== MAB21L2 (Protein mab-21-like 2), Homo sapiens [Q9Y586] ==

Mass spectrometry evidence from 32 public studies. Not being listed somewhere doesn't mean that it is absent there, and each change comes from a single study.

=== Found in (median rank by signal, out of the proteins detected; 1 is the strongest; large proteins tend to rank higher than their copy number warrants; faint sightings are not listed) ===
• iPSC-derived dopaminergic neurons: no. 870 of 8800 (1 study)
• SK-N-BE(2) cells: no. 1200 of 5600 (1 study)
• D283 Med cells: no. 1800 of 9600 (1 study)
• SK-N-BE(2) cells (Homo sapiens with Human alphaherpesvirus 3): no. 1400 of 5600 (1 study)
• neuroblastoma cells: no. 1400 of 3800 (1 study)
• Mast97 cells: no. 2300 of 8700 (1 study)
• diffuse intrinsic pontine glioma cells: no. 1400 of 3300 (1 study)
• KCNR cells: no. 2500 of 8700 (1 study)
• iPSC-derived neuronal cells: no. 2600 of 7600 (1 study)
• MAST109 cells: no. 3000 of 8700 (1 study)
• teratoma: no. 2000 of 3400 (1 study)
• kidney organoids: no. 2100 of 3500 (1 study)
• NLF cells: no. 2200 of 3600 (1 study)
• SK-N-BE(2)-C cells: no. 2700 of 4700 (1 study)
• pluripotent stem cell-derived neurons: no. 2700 of 4100 (1 study)
• SH-SY5Y cells: no. 4000 of 8700 (5 studies, 1400 to 5800)
• HFFF-TERT fibroblasts: no. 3700 of 6900 (2 studies, 3500 to 3800)
• fibroblasts (Homo sapiens with Murine respirovirus): no. 3800 of 7300 (1 study)
• HFFF-TERT fibroblasts (Homo sapiens with Vaccinia virus): no. 3900 of 6900 (2 studies, 3700 to 4200)
• iPSC-derived neural cells: no. 4300 of 8300 (1 study)
• fibroblasts: no. 4000 of 7000 (2 studies, 3700 to 4300)
• midbrain organoids: no. 3900 of 6300 (1 study)
• HFFF-TERT fibroblasts (Homo sapiens with human cytomegalovirus): no. 4800 of 7300 (1 study)
• A2780 cells: no. 5100 of 7600 (2 studies, 4700 to 5400)

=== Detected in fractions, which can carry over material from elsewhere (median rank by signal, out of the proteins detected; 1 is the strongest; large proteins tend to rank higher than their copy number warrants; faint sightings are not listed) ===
• kidney organoids, extracellular matrix: no. 470 of 3500 (1 study)

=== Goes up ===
• osteogenic induction for 14 days vs growth medium (day 0), mock control cells, in human ASC/TERT1 adipose-derived mesenchymal stem cells carrying an empty vector: 1.9× (n=3)
• 14 days of differentiation (PBS) vs undifferentiated, in human neural stem cells differentiated in culture for 14 days vs human neural stem cells in culture: quantified only in PBS (n=3)
• MG132 (from 2 h after infection) vs no MG132, in vaccinia virus infection at 12 h, in human HFFF-TERT fibroblasts: 1.4× (n=3)
• Ngn2-induced neurons (18 days) vs hiPSCs, in human hiPSC-derived Ngn2-induced neurons vs human hiPSCs: 71× (n=2)
• differentiated vs undifferentiated, wild type, in human SH-SY5Y neuroblastoma cells: 1.6× (n=3)

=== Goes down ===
• 10 mM FAC with copper vs untreated, in human Huh7 hepatoma cells: 1.5× (n=4)
• hydrogen peroxide (2 h, lysed 24 h later) vs untreated, in proliferative early-passage human IMR90 lung fibroblasts: 1.9× (n=3)
• replicative senescence vs proliferative cells, in human IMR90 lung fibroblasts: 2.3× (n=4)
• replicative senescence vs proliferative, both treated with 8 uM Bortezomib for 4 h, in human IMR90 lung fibroblasts: 2× (n=4)
• fragile X syndrome vs control, in neurons differentiated from human pluripotent stem cells: 1.6× (n=4)
• 12 h after enzymatic dissociation vs undissociated monolayer, in human induced pluripotent stem cell-derived retinal pigment epithelium monolayers: 1.3× (n=3)
• differentiation for 10 days vs undifferentiated, wild type, in human SH-SY5Y neuroblastoma cells: 1.8× (n=3)